Title: Caenorhabditis elegans laat-1 (Lysosomal amino acid transporter 1)

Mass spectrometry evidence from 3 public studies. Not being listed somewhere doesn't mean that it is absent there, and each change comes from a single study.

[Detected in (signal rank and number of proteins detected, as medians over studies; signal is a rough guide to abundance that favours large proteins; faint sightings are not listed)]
L4 larva	#1700 of 6000 (1 study)
whole body	#2200 of 5200 (2 studies, 1300 to 3100)
young adult	#3300 of 5400 (1 study)

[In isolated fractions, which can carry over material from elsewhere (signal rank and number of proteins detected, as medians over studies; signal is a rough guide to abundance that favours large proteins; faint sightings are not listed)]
L4 larva, mitochondria	#500 of 5900 (1 study)